== Equus caballus THOP1 Thimet oligopeptidase ==

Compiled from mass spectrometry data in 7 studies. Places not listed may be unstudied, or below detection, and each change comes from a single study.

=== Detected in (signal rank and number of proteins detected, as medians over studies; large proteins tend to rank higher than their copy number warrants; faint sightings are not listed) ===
- articular cartilage | no. 680 of 3000 (1 study)
- myofibroblasts | no. 770 of 3200 (1 study)
- right ventricle | no. 1100 of 4600 (1 study)
- right atrium | no. 1100 of 3900 (2 studies, 1000 to 1100)
- left ventricle | no. 1100 of 3600 (2 studies, 1100 to 1200)
- left atrium | no. 1200 of 3100 (3 studies, 1200 to 1300)
- common digital extensor tendon | no. 1500 of 3800 (1 study)
- deep digital flexor tendon | no. 1600 of 3900 (1 study)
- superficial digital flexor tendon | no. 1800 of 4600 (1 study)
- endometrium | no. 1300 of 2000 (1 study)